**Prostate androgen-regulated mucin-like protein 1 (PARM1), Homo sapiens [Q6UWI2]**

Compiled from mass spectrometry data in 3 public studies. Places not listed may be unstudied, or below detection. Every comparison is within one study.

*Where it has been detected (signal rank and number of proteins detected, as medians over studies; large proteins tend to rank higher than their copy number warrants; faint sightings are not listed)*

granulosa cells | #2200 of 4600 (1 study)

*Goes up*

human Huh7 hepatoma cells | 10 mM FAC with copper vs untreated | 1.6-fold (n=4)

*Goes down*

early-stage non-small cell lung cancer tumours | squamous cell carcinoma vs adenocarcinoma | 1.5-fold (n=32)
early-stage non-small cell lung cancer tumours | large cell carcinoma vs adenocarcinoma | 1.6-fold (n=22)